== Homo sapiens Beclin 1-associated autophagy-related key regulator (ATG14) ==

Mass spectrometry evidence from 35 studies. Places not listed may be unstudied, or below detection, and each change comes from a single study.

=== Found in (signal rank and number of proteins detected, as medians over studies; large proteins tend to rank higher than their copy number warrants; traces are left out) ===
- SK-MEL-28 cells: no. 2900 of 11000 (1 study)
- iPSC-derived cardiomyocytes: no. 3800 of 11000 (1 study)
- Huh7 cells: no. 3700 of 10000 (2 studies, 1300 to 6000)
- mesenchymal stem cells: no. 3100 of 6300 (1 study)
- PANC-1 cells: no. 3900 of 8600 (1 study)
- RKO cells: no. 3800 of 7000 (1 study)
- 1321N1 cells: no. 5000 of 11000 (1 study)
- LS180 cells: no. 5300 of 11000 (1 study)
- prefrontal cortex: no. 4700 of 8500 (1 study)
- skin organoid epidermis: no. 4300 of 7100 (1 study)
- HFFF-TERT fibroblasts (Homo sapiens with human cytomegalovirus): no. 4400 of 7300 (1 study)
- HT-29 cells: no. 4200 of 6800 (1 study)
- DAOY cells: no. 4400 of 7000 (1 study)
- trophectoderm-like cells: no. 5100 of 8600 (1 study)
- HCT116 cells: no. 5300 of 8700 (5 studies, 4600 to 5900)
- urothelial cells (Homo sapiens with BK polyomavirus): no. 5000 of 7500 (1 study)
- induced pluripotent stem cells: no. 5200 of 7900 (3 studies, 2500 to 5400)
- embryoid bodies: no. 5800 of 9500 (1 study)
- HFFF-TERT fibroblasts (Homo sapiens with Human betaherpesvirus 5): no. 5300 of 7800 (1 study)
- MCF7 cells: no. 5600 of 8600 (1 study)
- A375 cells: no. 5800 of 9000 (1 study)
- iPSC-derived macrophages: no. 6000 of 9100 (1 study)
- PC-3 cells: no. 6100 of 9000 (1 study)
- foreskin fibroblasts: no. 6200 of 9000 (1 study)
- embryonic stem cells: no. 6200 of 9000 (1 study)
- Merkel cell carcinoma xenograft tumor (Homo sapiens with Mus musculus): no. 7300 of 11000 (1 study)

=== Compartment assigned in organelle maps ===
- cytosol: NCI-H1568 cells, NCI-H2009 cells

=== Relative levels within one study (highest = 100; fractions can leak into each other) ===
- HCC38 cells 100, HCC1143 cells 78, T47D cells 73, SUM149PT cells 68, down to MCF7 cells 46
- MDA-MB-231 cells 100, MDA-MB-453 cells 76, SUM185PE cells 76, BT-549 cells 69, down to HCC2157 cells 44
- induced pluripotent stem cells 100, RKO cells 57, HT-29 cells 45
- NALM-16 cells 100, COG-LL-394h cells 73, COG-LL-355h cells 68, TALL-104 cells 63, down to HPB-ALL cells 26

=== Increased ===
- Ngn2-induced neurons (18 days) vs hiPSCs — human hiPSC-derived Ngn2-induced neurons vs human hiPSCs — 2.8x (n=2)

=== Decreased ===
- EBV infection (4 days) vs uninfected — primary B cells isolated from human peripheral blood and cultured — 1.6x (n=3)
- EBV infection (7 days) vs uninfected — primary B cells isolated from human peripheral blood and cultured — 1.7x (n=3)
- EBV infection (14 days) vs uninfected — primary B cells isolated from human peripheral blood and cultured — 1.7x (n=3)
- EBV infection (28 days) vs uninfected — primary B cells isolated from human peripheral blood and cultured — 2.1x (n=3)
- CB093 (24 h) vs DMSO — human HCT-116 colon cancer cells — 1.6x (n=4)
- hypoxia (1% O2, 1 week) vs normoxia (21% O2) — human HEK293 wild-type cells — 1.8x (n=3)
- day 7 of neuronal induction vs undifferentiated iPSCs — human iPSC-derived cells carrying doxycycline-inducible NGN2, cultured feeder-free — 2.1x (n=3)
- day 14 of neuronal induction vs undifferentiated iPSCs — human iPSC-derived cells carrying doxycycline-inducible NGN2, cultured feeder-free — 2.1x (n=3)
- iPSC 201B7 vs parental dermal fibroblasts — human induced pluripotent stem cells 201B7 vs human dermal fibroblasts HDF1388 in culture — 1.7x (n=3)
- day 7 of neuronal differentiation vs undifferentiated iPSCs — human KOLF2.1J iPSCs differentiated into neurons in culture — 2x (n=5)
- day 10 of neuronal differentiation vs undifferentiated iPSCs — human KOLF2.1J iPSCs differentiated into neurons in culture — 4.4x (n=5)
- day 14 of neuronal differentiation vs undifferentiated iPSCs — human KOLF2.1J iPSCs differentiated into neurons in culture — 1.7x (n=5)
- day 21 of neuronal differentiation vs undifferentiated iPSCs — human KOLF2.1J iPSCs differentiated into neurons in culture — 1.7x (n=5)
- day 28 of neuronal differentiation vs undifferentiated iPSCs — human KOLF2.1J iPSCs differentiated into neurons in culture — 2.8x (n=5)
- day 7 of differentiation vs day 0 iPSCs — human Ff-I01 iPSCs differentiated into hepatocyte-like cells in 2D culture — 1.8x (n=3)

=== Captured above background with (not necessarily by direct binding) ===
- APEX2-ULK1 vs APEX2 alone, both with FIP200 siRNA — APEX2 proximity-labelling streptavidin pull-downs from human HEK293 Flp-In T-REx cells — 3.1x (n=3)

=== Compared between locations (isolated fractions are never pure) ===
- HT-29 cells vs iPSCs — Homo sapiens — 2.2x lower (n=3)
- RKO cells vs iPSCs — Homo sapiens — 1.8x lower (n=3)

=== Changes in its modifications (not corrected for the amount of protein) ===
- S232 phosphorylation (Q6ZNE5): 10% serum (10 min) vs untreated — human cardiac myocytes (HCM) in culture — 2.5x lower (n=4)